Protein abundance in young leaves of a grapevine (Vitis vinifera) infected with grapevine red blotch virus (rows 1–399 of 2395)

Young leaves were taken one by one from the top of a single grapevine infected with grapevine red blotch virus, a DNA virus of the family Geminiviridae that causes red blotch disease. The leaves were collected in autumn and processed individually. Their proteins were extracted, digested with trypsin and measured by label-free shotgun mass spectrometry.

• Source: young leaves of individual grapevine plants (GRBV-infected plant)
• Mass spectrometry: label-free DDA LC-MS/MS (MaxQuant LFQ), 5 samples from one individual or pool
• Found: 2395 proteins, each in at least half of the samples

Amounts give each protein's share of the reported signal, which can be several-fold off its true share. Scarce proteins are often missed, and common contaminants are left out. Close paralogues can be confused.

Ribulose bisphosphate carboxylase large chain (rbcL): 16%; Ribulose bisphosphate carboxylase small chain (VIT_17s0000g03690): 3.1%; ATP synthase subunit beta, chloroplastic (atpB): 2.8%; Ribulose bisphosphate carboxylase/oxygenase activase, chloroplastic (VIT_06s0004g05180): 2.5%; Glyceraldehyde-3-phosphate dehydrogenase (VIT_14s0068g00680): 2.3%; Chlorophyll a-b binding protein, chloroplastic (VIT_12s0028g00320): 2.3%; Photosystem II CP43 reaction center protein (psbC): 2%; 33 kDa subunit of oxygen evolving system of photosystem II (VITISV_027630): 2%; Photosystem II CP47 reaction center protein (psbB): 1.9%; 23 kDa subunit of oxygen evolving system of photosystem II (psbP1): 1.7%; ATP synthase subunit alpha, chloroplastic (atpA): 1.7%; Phosphoglycerate kinase (VIT_19s0085g00380): 1.5%; Fructose-bisphosphate aldolase (VIT_03s0038g00670): 1.4%; transketolase (VIT_16s0022g01440): 1.3%; Glutamine synthetase cytosolic isozyme 1 (GS1-1): 1.3%; Chlorophyll a-b binding protein, chloroplastic (VITISV_010727): 1.3%; Chlorophyll a-b binding protein, chloroplastic (VIT_10s0003g02890): 1.2%; Photosystem II D2 protein (psbD): 1.1%; Glyceraldehyde-3-phosphate dehydrogenase (VIT_18s0122g00960): 1%; Carbonic anhydrase (VIT_14s0066g01210): 1%; Plastocyanin (VIT_18s0001g00760): 0.93%.
Chlorophyll a-b binding protein, chloroplastic (VIT_12s0057g00630): 0.93%; Photosystem I P700 chlorophyll a apoprotein A1 (psaA): 0.9%; Chlorophyll a-b binding protein, chloroplastic (VITISV_023565): 0.85%; Photosystem I P700 chlorophyll a apoprotein A2 (psaB): 0.8%; Chlorophyll a-b binding protein, chloroplastic (VIT_15s0024g00040): 0.7%; Chlorophyll a-b binding protein, chloroplastic (VIT_12s0055g01110): 0.68%; Elongation factor Tu (VIT_17s0000g09370): 0.67%; Glyceraldehyde-3-phosphate dehydrogenase (VIT_17s0000g10430): 0.66%; Fructose-bisphosphate aldolase (VIT_04s0023g03010): 0.64%; ATP synthase subunit beta (VIT_17s0000g02900): 0.6%; Photosystem I reaction center subunit XI, chloroplastic (VIT_04s0023g00410): 0.59%; (S)-2-hydroxy-acid oxidase (Gox): 0.57%; Photosystem II 22 kDa protein, chloroplastic (VIT_18s0001g02740): 0.57%; RuBisCO large subunit-binding protein subunit alpha, chloroplastic (VIT_06s0061g00270): 0.53%; Photosystem II protein D1 (psbA): 0.52%; Glutamine synthetase (VIT_05s0020g02480): 0.52%; Photosystem I reaction center subunit V, chloroplastic (VIT_19s0015g01760): 0.51%; F-ATPase gamma subunit (VIT_10s0116g01740): 0.51%; Glycine cleavage system P protein (VITISV_032016): 0.5%; Cytochrome f (petA): 0.5%; RuBisCO large subunit-binding protein subunit beta, chloroplastic (VIT_06s0004g00240): 0.5%.
Sedoheptulose-1,7-bisphosphatase, chloroplastic (VIT_13s0019g03350): 0.48%; Chloroplast stem-loop binding protein of 41 kDa b, chloroplastic (VIT_14s0060g00820): 0.43%; Serine hydroxymethyltransferase (VIT_00s0211g00120): 0.43%; Stromal 70 kDa heat shock-related protein, chloroplastic (VIT_17s0000g03310): 0.42%; Aminomethyltransferase (VIT_10s0116g01540): 0.39%; Photosystem I reaction center subunit II, chloroplastic (VIT_05s0020g03180): 0.38%; Ribulose bisphosphate carboxylase/oxygenase activase, chloroplastic (VIT_08s0007g00840): 0.37%; Heat shock cognate 70 kDa protein (VIT_13s0019g01430): 0.36%; Ferredoxin--NADP reductase (VIT_04s0023g03510): 0.36%; Photosystem II 10 kDa polypeptide, chloroplastic (VIT_19s0027g00200): 0.35%; glutamate synthase (ferredoxin) (VIT_08s0007g05260): 0.35%; Phosphoribulokinase (VIT_02s0109g00080): 0.35%; Catalase (VIT_04s0044g00020): 0.35%; thioredoxin-dependent peroxiredoxin (VIT_08s0007g02490): 0.33%; Chlorophyll a-b binding protein, chloroplastic (VIT_07s0005g02220): 0.33%; Chlorophyll a-b binding protein, chloroplastic (VIT_17s0000g06350): 0.32%; 33 kDa subunit of oxygen evolving system of photosystem II (VIT_18s0001g11710): 0.32%; Photosystem I reaction center subunit III (VITISV_039382): 0.31%; Tr-type G domain-containing protein (VIT_19s0027g00760): 0.29%; Uncharacterized protein (act1): 0.28%; Aminotransferase class I/classII large domain-containing protein (VIT_00s0225g00130): 0.28%.
Photosystem I reaction center subunit IV B, chloroplastic (VIT_07s0005g04920): 0.26%; NADPH-dependent alkenal/one oxidoreductase, chloroplastic (VIT_01s0127g00740): 0.26%; ATP synthase subunit alpha (atp1): 0.25%; alanine--glyoxylate transaminase (VIT_06s0009g03740): 0.25%; glycerate dehydrogenase (VIT_03s0038g02510): 0.24%; Malate dehydrogenase (VIT_03s0088g01190): 0.23%; Carbonic anhydrase (VITISV_037833): 0.23%; Thylakoid lumenal 29 kDa protein, chloroplastic (VIT_18s0001g06370): 0.22%; Phosphoglycerate kinase (VIT_19s0085g00370): 0.22%; Elongation factor 1-alpha (VIT_06s0004g03240): 0.21%; Uncharacterized protein (VIT_19s0015g01090): 0.21%; AAA+ ATPase domain-containing protein (VIT_12s0028g01600): 0.19%; ATP-dependent Clp protease ATP-binding subunit ClpA-like CD4B, chloroplastic (VIT_17s0000g00340): 0.19%; ADP/ATP translocase (VIT_13s0064g01050): 0.18%; NAD(P)-binding domain-containing protein (VIT_06s0004g05230): 0.18%; Pathogenesis-related protein 10 (PR10.2): 0.17%; phosphopyruvate hydratase (VIT_08s0007g03960): 0.17%; TPM domain-containing protein (VIT_14s0128g00050): 0.17%; L-ascorbate peroxidase (VIT_06s0004g03550): 0.17%; Dihydrolipoyl dehydrogenase (VIT_05s0020g00380): 0.17%; Elongation factor G, chloroplastic (VIT_00s0323g00080): 0.17%.
Superoxide dismutase [Cu-Zn], chloroplastic (SODCP): 0.16%; Polyphenol oxidase (P93622): 0.16%; Triosephosphate isomerase, chloroplastic (VIT_03s0038g01780): 0.16%; Photosystem I reaction center subunit VI (VIT_09s0002g04320): 0.16%; Catalase (VIT_18s0122g01320): 0.16%; fructose-bisphosphatase (VIT_08s0007g01570): 0.16%; Uncharacterized protein, chloroplastic (VIT_08s0007g00530): 0.15%; Nucleoside diphosphate kinase (VIT_15s0021g01330): 0.15%; Cytochrome b6-f complex iron-sulfur subunit (VIT_19s0014g03850): 0.15%; Glycine cleavage system H protein (VITISV_038357): 0.15%; Ketol-acid reductoisomerase (VIT_12s0028g02340): 0.15%; Triosephosphate isomerase, cytosolic (VITISV_041523): 0.15%; Plastid lipid-associated protein/fibrillin conserved domain-containing protein (VITISV_012048): 0.15%; Chlorophyll a-b binding protein, chloroplastic (VIT_13s0019g04140): 0.15%; Chloroplast stem-loop binding protein of 41 kDa a, chloroplastic (VIT_07s0104g00510): 0.14%; Fructose-bisphosphate aldolase (VIT_19s0015g01720): 0.14%; Fructose-bisphosphate aldolase (VIT_08s0007g03830): 0.13%; Cytochrome b6 (petB): 0.13%; Chlorophyll a-b binding protein, chloroplastic (VIT_01s0010g03620): 0.13%; AAA+ ATPase domain-containing protein (VIT_18s0001g00190): 0.13%; Rhodanese domain-containing protein (VIT_17s0000g04490): 0.13%.
Histidine kinase/HSP90-like ATPase domain-containing protein (VIT_01s0010g00680): 0.13%; RRM domain-containing protein (VIT_14s0066g00140): 0.12%; aconitate hydratase (VIT_19s0090g00460): 0.12%; Protein disulfide-isomerase (VIT_18s0001g02510): 0.12%; RRM domain-containing protein (VIT_03s0063g02610): 0.12%; UTP--glucose-1-phosphate uridylyltransferase (VIT_04s0044g00710): 0.12%; Cucumisin (VIT_13s0019g02490): 0.12%; Malate dehydrogenase (VIT_07s0005g03360): 0.12%; Malate dehydrogenase (VIT_10s0003g01000): 0.12%; NADP-dependent glyceraldehyde-3-phosphate dehydrogenase (VIT_11s0037g00070): 0.12%; Ribulose bisphosphate carboxylase/oxygenase activase, chloroplastic (VIT_13s0019g02050): 0.12%; Glutamine synthetase (VIT_07s0104g00610): 0.12%; Cytochrome b559 subunit alpha (psbE): 0.11%; 5-methyltetrahydropteroyltriglutamate--homocysteine S-methyltransferase (VIT_08s0056g01570): 0.11%; Plasma membrane ATPase (VIT_09s0002g00130): 0.11%; Uncharacterized protein (VITISV_027093): 0.11%; Aldehyde dehydrogenase ALDH2B4_V2 (VIT_17s0000g08070): 0.11%; PUM-HD domain-containing protein (VITISV_041015): 0.11%; Photosystem II stability/assembly factor (VIT_01s0011g02150): 0.11%; Chlorophyll a-b binding protein, chloroplastic (VIT_19s0014g00160): 0.11%; NAD-dependent epimerase/dehydratase domain-containing protein (VIT_14s0030g02180): 0.1%.
galactinol--sucrose galactosyltransferase (VITISV_039575): 0.1%; 20 kDa chaperonin, chloroplastic (VIT_17s0000g03620): 0.1%; Cyclase-like protein 2 (VIT_03s0180g00070): 0.1%; ATP citrate synthase (VIT_05s0077g00950): 0.1%; Peptidyl-prolyl cis-trans isomerase (VIT_18s0001g14400): 0.1%; 16 kDa subunit of oxygen evolving system of photosystem II (VIT_00s0904g00010): 0.099%; Malate dehydrogenase [NADP], chloroplastic (VIT_13s0019g05250): 0.099%; Cytosol aminopeptidase domain-containing protein (VITISV_029979): 0.095%; Chlorophyll a-b binding protein, chloroplastic (VIT_19s0014g03660): 0.094%; Elongation factor Ts, mitochondrial (EFTS): 0.093%; Cysteine synthase (VITISV_033255): 0.093%; RNA helicase (VIT_11s0016g01920): 0.092%; NADP-dependent malic enzyme (VIT_11s0016g03210): 0.091%; Uncharacterized protein (GER6): 0.091%; Thioredoxin M-type, chloroplastic (VITISV_030009): 0.09%; Lipoxygenase (VIT_06s0004g01510): 0.089%; Phospholipase D (VIT_09s0002g06760): 0.084%; Ferredoxin (VIT_12s0035g00270): 0.084%; Glyoxylate/hydroxypyruvate/pyruvate reductase 2KGR (2KGR): 0.082%; Patellin-5 (VIT_18s0041g00430): 0.081%; Glucose-1-phosphate adenylyltransferase (VIT_12s0057g01480): 0.081%.
Putative aquaporin (PIP1): 0.08%; (S)-2-hydroxy-acid oxidase (VITISV_005886): 0.079%; ribose-5-phosphate isomerase (VIT_14s0030g01900): 0.078%; protein-disulfide reductase (VITISV_008818): 0.078%; glutamate-1-semialdehyde 2,1-aminomutase (VIT_17s0000g00900): 0.077%; NmrA-like domain-containing protein (VIT_03s0038g04670): 0.077%; Cell division cycle protein 48-like (VIT_08s0040g01480): 0.076%; Luminal-binding protein 5 (VIT_02s0025g02140): 0.076%; Chloroplast chaperonin 21 (cpn21): 0.075%; Aspartate aminotransferase (VIT_04s0008g06040): 0.074%; Ferredoxin--NADP reductase (VIT_18s0001g14450): 0.074%; Peroxiredoxin Q (VIT_11s0016g00560): 0.073%; Type II peroxiredoxin E (VIT_08s0007g03970): 0.071%; Adenosylhomocysteinase (VIT_05s0029g00330): 0.069%; Large ribosomal subunit protein uL4 C-terminal domain-containing protein (VIT_08s0040g03200): 0.069%; Endoplasmin homolog (VIT_18s0001g14500): 0.068%; Glycosyltransferase (VIT_13s0019g04760): 0.067%; Monodehydroascorbate reductase (A5JPK7): 0.067%; Thaumatin-like protein (VIT_02s0025g04270): 0.066%; Protein TIC110, chloroplastic (VIT_06s0004g07730): 0.066%; PDZ domain-containing protein (VIT_16s0039g02540): 0.065%.
Mitochondrial carnitine/acylcarnitine carrier-like protein (VIT_02s0012g01250): 0.065%; Mitochondrial dicarboxylate/tricarboxylate transporter DTC (VIT_06s0004g00470): 0.064%; Chaperonin CPN60-2, mitochondrial (VIT_05s0051g00340): 0.064%; 31 kDa ribonucleoprotein, chloroplastic (VIT_08s0040g01760): 0.063%; peptidylprolyl isomerase (VIT_14s0066g01410): 0.063%; Heat shock 70 kDa protein, mitochondrial (VIT_03s0097g00530): 0.063%; 60S ribosomal protein L28-2 (VIT_09s0002g02560): 0.062%; Aquaporin TIP1-1 (VIT_06s0061g00730): 0.061%; Elongation factor Tu (VIT_14s0066g00220): 0.06%; Rhodanese domain-containing protein (VIT_05s0094g00820): 0.059%; Tubulin alpha chain (VIT_18s0001g08250): 0.059%; pyruvate, phosphate dikinase (VIT_05s0020g02310): 0.058%; Glutamine synthetase (VITISV_015673): 0.058%; Puromycin-sensitive aminopeptidase (VIT_02s0025g03280): 0.057%; Isocitrate dehydrogenase (VIT_04s0079g00530): 0.057%; ADP-ribosylation factor 2 (VIT_14s0060g00690): 0.057%; phosphoglucomutase (alpha-D-glucose-1,6-bisphosphate-dependent) (VIT_01s0011g05370): 0.057%; Histone H2B (VIT_06s0004g04300): 0.056%; Peptidase M16C associated domain-containing protein (VIT_03s0063g00680): 0.056%; Chlorophyll a-b binding protein, chloroplastic (VIT_00s0181g00180): 0.056%; H+-pyrophosphatase (VIT_14s0060g01280): 0.056%.
Rhodanese-like domain-containing protein 4, chloroplastic (VIT_15s0046g01090): 0.055%; MPBQ/MBSQ family SAM-binding methyltransferase profile domain-containing protein (VITISV_013813): 0.054%; Complex III subunit II (VIT_11s0016g02870): 0.054%; Fatty acid hydroperoxide lyase 1 (VIT_12s0059g01060): 0.054%; Plastid lipid-associated protein/fibrillin conserved domain-containing protein (VITISV_002805): 0.054%; Sugar phosphate transporter domain-containing protein (VIT_10s0003g00300): 0.054%; glycerophosphodiester phosphodiesterase (VIT_19s0090g01490): 0.052%; Aquaporin (PIP2-1): 0.052%; Glucose-1-phosphate adenylyltransferase (VIT_05s0020g02880): 0.051%; ribulose-phosphate 3-epimerase (VIT_17s0000g06450): 0.05%; Clathrin heavy chain (VIT_06s0004g06860): 0.05%; Short-chain dehydrogenase/reductase (VIT_15s0046g03570): 0.049%; Thioredoxin domain-containing protein (VIT_19s0014g02890): 0.048%; ACT domain-containing protein ACR (VIT_09s0018g01780): 0.047%; glycine--tRNA ligase (VIT_17s0000g00160): 0.047%; Protein RETICULATA-related 4, chloroplastic (VIT_13s0064g00160): 0.046%; 3-hydroxyisobutyrate dehydrogenase-like 1, mitochondrial (VIT_11s0016g03100): 0.046%; ATP synthase subunit b', chloroplastic (VITISV_042594): 0.046%; Peroxiredoxin (Prx): 0.045%; Polyphenol oxidase (PPO): 0.045%; L-arabinokinase (VIT_04s0008g02830): 0.045%.
mitochondrial processing peptidase (VIT_14s0108g01650): 0.044%; Aminopeptidase (VITISV_012143): 0.044%; Plasma membrane ATPase (VIT_04s0008g02460): 0.044%; Translation elongation factor EF1B beta/delta subunit guanine nucleotide exchange domain-containing protein (VIT_17s0000g01540): 0.044%; Small ribosomal subunit protein bS1c (VIT_05s0077g00450): 0.044%; Band 7 domain-containing protein (VIT_17s0000g05680): 0.043%; Formate dehydrogenase, mitochondrial (VIT_14s0066g01320): 0.043%; Glutamine synthetase (VIT_01s0011g02200): 0.043%; Vacuolar proton pump subunit B (VIT_03s0038g02760): 0.043%; Putative 2-3 biphosphoglycerate independant phosphoglycerate mutase (40N03_140): 0.043%; Histidine kinase/HSP90-like ATPase domain-containing protein (VIT_00s0194g00030): 0.043%; NAD(P)-binding domain-containing protein (VIT_10s0003g01640): 0.043%; 60S ribosomal protein L12 (VIT_08s0040g01870): 0.042%; Photosystem I reaction center subunit psaK, chloroplastic (VITISV_038784): 0.042%; Mitochondrial outer membrane protein porin 2 (VIT_07s0129g00170): 0.042%; Enoyl-[acyl-carrier-protein] reductase [NADH], chloroplastic (VIT_06s0004g01310): 0.041%; Nucleoside phosphorylase domain-containing protein (grip58): 0.041%; Uncharacterized protein (VIT_12s0034g01860): 0.041%; E1 ubiquitin-activating enzyme (VIT_06s0004g07060): 0.041%; Uroporphyrinogen decarboxylase (VIT_13s0067g02450): 0.041%; L-ascorbate peroxidase (VIT_03s0038g02320): 0.041%.
Abscisic stress-ripening protein 2 (GASR): 0.04%; Aldehyde dehydrogenase (VITISV_044129): 0.04%; ATP synthase delta chain, chloroplastic (VIT_18s0164g00030): 0.04%; Formate--tetrahydrofolate ligase (VIT_06s0004g01160): 0.04%; Elongation factor 1-gamma (VIT_18s0041g01900): 0.04%; Fructose-1,6-bisphosphatase, cytosolic (VIT_18s0072g00770): 0.04%; Uncharacterized protein (VIT_17s0000g02750): 0.039%; Glutaredoxin (VIT_14s0066g00960): 0.039%; S-adenosylmethionine synthase 5 (METK5): 0.039%; Mitochondrial phosphate carrier protein 3, mitochondrial (VITISV_009551): 0.039%; Mitochondrial outer membrane protein porin of 34 kDa (VIT_14s0108g00010): 0.039%; ATP synthase subunit b, chloroplastic (atpF): 0.039%; Photosystem I iron-sulfur center (psaC): 0.039%; Plastid lipid-associated protein/fibrillin conserved domain-containing protein (VIT_08s0007g06480): 0.038%; Uncharacterized protein (VIT_07s0031g00920): 0.038%; Tubulin beta chain (VIT_06s0009g02020): 0.038%; transketolase (VIT_15s0048g00370): 0.038%; Thylakoid lumenal 19 kDa protein, chloroplastic (VIT_13s0064g01080): 0.038%; Glucose-6-phosphate isomerase (VIT_18s0001g07280): 0.037%; GTP-binding nuclear protein (VIT_09s0002g05940): 0.037%; PDZ domain-containing protein (VIT_18s0072g00970): 0.037%.
PGR5-like protein 1A, chloroplastic (VIT_02s0025g04710): 0.037%; Mitochondrial outer membrane protein porin of 36 kDa (VIT_01s0026g01650): 0.037%; Thioredoxin domain-containing protein (VIT_14s0060g01030): 0.036%; GrpE protein homolog (VIT_08s0056g00810): 0.036%; Cysteine synthase (VIT_05s0094g00780): 0.036%; Uncharacterized protein (VIT_14s0066g01780): 0.036%; AMP-dependent synthetase/ligase domain-containing protein (VIT_08s0032g00050): 0.036%; Porphobilinogen deaminase, chloroplastic (VIT_00s0759g00010): 0.036%; Small ribosomal subunit protein cS22 (VIT_13s0064g01430): 0.035%; Succinate-semialdehyde dehydrogenase (VIT_19s0085g00880): 0.035%; CBBY-like protein (VIT_17s0000g09910): 0.035%; Pyruvate kinase (VIT_08s0007g04170): 0.035%; RuBisCO large subunit-binding protein subunit beta, chloroplastic (VIT_09s0002g03930): 0.035%; Peptidylprolyl isomerase (VIT_00s0769g00010): 0.034%; Uncharacterized protein (VIT_02s0025g03270): 0.034%; Rieske domain-containing protein (VIT_18s0001g06720): 0.034%; Photosystem II reaction center Psb28 protein (VIT_07s0005g04400): 0.034%; Aspartic proteinase A1 (VIT_10s0116g01210): 0.034%; ATP synthase epsilon chain, chloroplastic (atpE): 0.033%; 60S acidic ribosomal protein P0 (VITISV_003812): 0.033%; Succinate--CoA ligase (VIT_07s0005g03790): 0.033%.
alpha-glucan, water dikinase (VIT_01s0127g00060): 0.033%; Aquaporin PIP22 (PIP2): 0.033%; DUF1118 domain-containing protein (VIT_17s0000g05650): 0.032%; Chalcone--flavanone isomerase 2 (CHI2/CHI1): 0.032%; galactinol--sucrose galactosyltransferase (VIT_00s0878g00020): 0.032%; 6-phosphogluconate dehydrogenase, decarboxylating (VIT_01s0010g01130): 0.032%; Adenosine kinase (VIT_13s0019g04480): 0.032%; 60S ribosomal protein L11 (VIT_10s0003g01520): 0.032%; Uncharacterized protein (VIT_06s0004g01910): 0.032%; Superoxide dismutase (SOD): 0.031%; Geranylgeranyl diphosphate reductase, chloroplastic (VIT_17s0000g06280): 0.031%; Small ribosomal subunit protein eS1y (GSVIVT00031140001): 0.031%; Selenium-binding protein 1 (VIT_05s0029g00240): 0.031%; Photosystem II reaction center protein H (psbH): 0.031%; malate dehydrogenase (VIT_17s0000g06270): 0.031%; Small ribosomal subunit protein uS7 domain-containing protein (VIT_08s0007g07220): 0.031%; oligopeptidase A (VIT_00s0211g00060): 0.03%; Mg-protoporphyrin IX chelatase (VIT_10s0003g00890): 0.03%; Secoisolariciresinol dehydrogenase (VIT_06s0080g00980): 0.03%; Uncharacterized protein (acsF): 0.03%; Glycine cleavage system H protein (VIT_02s0012g01120): 0.03%.
Peptidylprolyl isomerase (VIT_08s0007g04340): 0.03%; NAD(P)-binding domain-containing protein (VIT_03s0063g02020): 0.03%; Serine hydroxymethyltransferase (VIT_05s0029g00310): 0.03%; Peptidyl-prolyl cis-trans isomerase (VIT_07s0005g02410): 0.029%; aspartate-semialdehyde dehydrogenase (VIT_01s0011g05860): 0.029%; protein disulfide-isomerase (VITISV_038267): 0.029%; Macrophage migration inhibitory factor-like (VIT_08s0058g00570): 0.029%; Uncharacterized protein (VIT_01s0150g00190): 0.029%; 60S acidic ribosomal protein P0 (VIT_13s0067g00270): 0.029%; Histone H4 (VIT_06s0004g03890): 0.029%; 30S ribosomal protein S3, chloroplastic (VIT_09s0002g01460): 0.029%; 40S ribosomal protein S8 (VIT_19s0090g01570): 0.029%; Glutathione reductase (NADPH) (GOR): 0.028%; Pyruvate dehydrogenase E1 component subunit beta (VIT_01s0146g00310): 0.028%; aldehyde dehydrogenase (NAD(+)) (VIT_01s0026g00220): 0.028%; phosphoenolpyruvate carboxylase (VIT_12s0028g02180): 0.028%; Sucrose synthase (VITISV_024563): 0.027%; Nuclear protein (VIT_09s0018g01610): 0.027%; V-type proton ATPase catalytic subunit A (VIT_09s0054g00890): 0.027%; phosphoglucomutase (alpha-D-glucose-1,6-bisphosphate-dependent) (VIT_16s0022g02320): 0.027%; PsbP-like protein 1, chloroplastic (PsbP2): 0.027%.
40S ribosomal protein S15 (VIT_07s0141g00710): 0.027%; Uncharacterized protein (VIT_18s0001g09990): 0.027%; PsbP C-terminal domain-containing protein (VITISV_030793): 0.027%; FHA domain-containing protein (VIT_06s0009g01670): 0.026%; Calcium permeable stress-gated cation channel 1 (VIT_10s0116g00940): 0.026%, detected in 3 of 5; Water stress and hypersensitive response domain-containing protein (VITISV_042205): 0.026%; Glutathione S-transferase (GST2): 0.026%; Zeaxanthin epoxidase, chloroplastic (ZEP): 0.026%; pyridoxal 5'-phosphate synthase (glutamine hydrolyzing) (VIT_06s0004g06640): 0.025%; 40S ribosomal protein S7 (VITISV_011364): 0.025%; 2-oxoglutarate dehydrogenase, mitochondrial (VIT_13s0019g00510): 0.025%; D-3-phosphoglycerate dehydrogenase (VIT_03s0180g00130): 0.025%; Thiamine thiazole synthase 1, chloroplastic (THI1-1): 0.025%; Bet v I/Major latex protein domain-containing protein (VIT_05s0077g01570): 0.025%; Tubulin beta chain (VIT_10s0003g05320): 0.025%; 40S ribosomal protein S4 (VIT_08s0058g00390): 0.025%; Nascent polypeptide-associated complex subunit alpha-like protein (VIT_13s0067g00710): 0.025%; Ribosomal protein (VIT_13s0064g00170): 0.025%; Superoxide dismutase (CSD1): 0.024%; 4-hydroxy-3-methylbut-2-en-1-yl diphosphate synthase (ferredoxin), chloroplastic (VITISV_005654): 0.024%; Bet v I/Major latex protein domain-containing protein (VIT_01s0026g00570): 0.024%, detected in 3 of 5.
Phospho-N-acetylmuramoyl-pentapeptide-transferase-like (VIT_10s0003g03180): 0.024%; Cytochrome b6-f complex subunit 4 (petD): 0.024%; Dolichyl-diphosphooligosaccharide--protein glycosyltransferase subunit 2 (VIT_07s0005g03640): 0.024%; Uncharacterized protein (VIT_08s0007g07470): 0.024%; ATP-dependent Clp protease proteolytic subunit (VIT_07s0005g01530): 0.024%; Acetyl-CoA acetyltransferase, cytosolic 1 (VIT_12s0057g01200): 0.024%; Thioredoxin reductase (VIT_08s0007g08760): 0.023%; Uncharacterized protein (VITISV_031886): 0.023%; Cysteine-rich transmembrane domain-containing protein (VIT_09s0002g05180): 0.023%; Plasma membrane ATPase (VIT_17s0000g05540): 0.023%; Thylakoid lumenal protein TL20.3, chloroplastic (VIT_02s0154g00040): 0.023%; inorganic diphosphatase (VIT_03s0088g01290): 0.023%; Gamma carbonic anhydrase 1, mitochondrial (VIT_18s0001g12730): 0.023%; MPBQ/MBSQ family SAM-binding methyltransferase profile domain-containing protein (VIT_00s0179g00300): 0.023%; phosphoglycolate phosphatase (VIT_00s1674g00010): 0.023%; 9,10[9,10]carotenoid cleavage dioxygenase (CCD1): 0.023%; Adenosine kinase (VITISV_007608): 0.023%; Ferredoxin-thioredoxin reductase, variable chain (VIT_10s0071g01160): 0.023%; HMA domain-containing protein (VIT_13s0074g00770): 0.023%; Proteasome subunit alpha type (VIT_01s0011g01960): 0.023%; Cell division protein FtsZ-like 2-1, chloroplastic (VIT_08s0007g03390): 0.023%.
Stress-response A/B barrel domain-containing protein (VIT_11s0016g01340): 0.022%; Phosphotransferase (K9K3M9): 0.022%; ATP synthase subunit gamma (VIT_17s0000g07300): 0.022%; Band 7 domain-containing protein (VIT_01s0026g01640): 0.022%; Thioredoxin domain-containing protein (VIT_18s0001g00820): 0.022%; Succinate dehydrogenase [ubiquinone] flavoprotein subunit, mitochondrial (VIT_04s0023g01650): 0.022%; Uncharacterized protein (VDE1): 0.022%; Uncharacterized protein (VIT_18s0001g04980): 0.022%; 3-oxoacyl-[acyl-carrier-protein] synthase (VITISV_030014): 0.022%; Succinate--CoA ligase (VIT_17s0053g00120): 0.022%; Alcohol dehydrogenase (GV-ADH1): 0.022%; NAD(P)H dehydrogenase (quinone) (Qor): 0.021%; Type II peroxiredoxin F (VIT_05s0020g02850): 0.021%; Pro-resilin (VIT_14s0108g01160): 0.021%; Pyrophosphate--fructose 6-phosphate 1-phosphotransferase subunit alpha (PFP-ALPHA): 0.021%; Glyoxylate/succinic semialdehyde reductase 1 (VIT_00s0227g00110): 0.021%; NADPH-protochlorophyllide oxidoreductase (VIT_12s0059g00270): 0.021%; Peptidyl-prolyl cis-trans isomerase (VIT_11s0118g00810): 0.021%; AIG1-type G domain-containing protein (VIT_03s0038g02070): 0.021%; ATP synthase subunit O, mitochondrial (VIT_13s0064g00970): 0.021%; NADP-dependent oxidoreductase domain-containing protein (VIT_05s0049g01130): 0.02%.
Biotin carboxylase (VIT_11s0065g00360): 0.02%; HP domain-containing protein (VIT_08s0007g08690): 0.02%; Patatin (VIT_18s0001g10830): 0.02%; NAD(P)-binding domain-containing protein (VIT_02s0012g01900): 0.02%; Cyanobacterial aminoacyl-tRNA synthetase CAAD domain-containing protein (VIT_15s0046g01470): 0.02%; Thylakoid lumenal 15 kDa protein 1, chloroplastic (VIT_13s0019g02090): 0.02%; Eukaryotic translation initiation factor 5A (VIT_17s0000g06670): 0.02%; NmrA-like domain-containing protein (VIT_03s0038g03250): 0.02%; Uncharacterized protein (VIT_15s0048g02980): 0.02%; Amino acid transporter transmembrane domain-containing protein (VIT_18s0001g08270): 0.02%; Tubulin beta chain (VIT_08s0007g01630): 0.02%; Uncharacterized protein (msrA): 0.02%; UDP-arabinopyranose mutase (VIT_17s0000g05030): 0.02%; 50S ribosomal protein L12, chloroplastic (VIT_14s0066g01110): 0.02%; T-complex protein 1 subunit alpha (VIT_15s0021g02230): 0.02%; Large ribosomal subunit protein uL18 C-terminal eukaryotes domain-containing protein (VIT_05s0094g00870): 0.019%; Temperature-induced lipocalin (TIL): 0.019%; Elongation factor 1-beta 1 (VIT_06s0009g02410): 0.019%; 60S ribosomal protein L3 (VITISV_039858): 0.019%; Tripeptidyl-peptidase 2 (VIT_16s0050g00490): 0.019%; Large ribosomal subunit protein uL4 C-terminal domain-containing protein (VIT_06s0004g00360): 0.019%.

Photosynthesis dominates the top of the list. RuBisCO large and small chains, chloroplast ATP synthase beta and RuBisCO activase lead, followed by photosystem I and II core subunits, the oxygen-evolving complex and many chlorophyll a-b binding proteins. Photorespiratory enzymes are also prominent, including glycolate oxidase, glycine cleavage P protein, aminomethyltransferase and serine hydroxymethyltransferase, as expected for a photosynthesizing leaf. The five replicates are separate leaves from one plant, so they capture leaf-to-leaf variation and not differences between plants.